Drosophila melanogaster Large ribosomal subunit protein bL32m (mRpL32)

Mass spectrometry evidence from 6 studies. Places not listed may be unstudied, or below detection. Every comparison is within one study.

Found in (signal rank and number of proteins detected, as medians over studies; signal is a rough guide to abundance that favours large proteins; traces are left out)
- prepupa | #320 of 6900 (1 study)
- larva | #1300 of 5100 (2 studies, 230 to 2300)
- flight muscle | #1100 of 2200 (1 study)
- embryo | #1100 of 1600 (1 study)
- testis | #3700 of 5700 (1 study)

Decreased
- dissected guts of adult female Drosophila melanogaster; P. entomophila infection (16 h) vs uninfected: 1.9× (n=5)